# Ovis aries JEQ12_005742 Small ribosomal subunit protein uS4 [A0A836CZP9]

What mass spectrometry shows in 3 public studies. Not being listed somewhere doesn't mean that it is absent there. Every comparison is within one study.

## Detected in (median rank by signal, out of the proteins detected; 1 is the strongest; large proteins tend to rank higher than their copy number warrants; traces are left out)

  liver: #460 of 4800 (1 study)
  lymphatic muscle cells: #400 of 770 (1 study)

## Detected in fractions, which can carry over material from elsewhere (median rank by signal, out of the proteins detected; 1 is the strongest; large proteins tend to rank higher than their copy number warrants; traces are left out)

  amniotic epithelial cells, culture medium: #250 of 2400 (1 study)